Title: GABARAPL2, Gamma-aminobutyric acid receptor-associated protein-like 2, Bos taurus [P60519]

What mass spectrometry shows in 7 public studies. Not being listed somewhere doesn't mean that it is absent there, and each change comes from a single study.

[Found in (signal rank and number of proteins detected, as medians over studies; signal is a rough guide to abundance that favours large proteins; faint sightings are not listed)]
  vitreous humor — no. 640 of 1200 (1 study)
  myoblasts — no. 1400 of 4800 (1 study)
  arcuate nucleus — no. 1600 of 4300 (1 study)
  blastocyst — no. 1300 of 2300 (1 study)
  MDBK cells — no. 1600 of 3100 (1 study)
  MDBK cells (Bos taurus with Caprine alphaherpesvirus 1) — no. 1600 of 3100 (1 study)
  granulosa cells — no. 2000 of 4100 (1 study)
  kidney — no. 2700 of 5200 (1 study)

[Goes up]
  primary bovine myoblast lines derived from skeletal muscle and expanded in culture | conventional differentiation medium vs undifferentiated myoblasts in myoblast medium | 1.5-fold (n=2)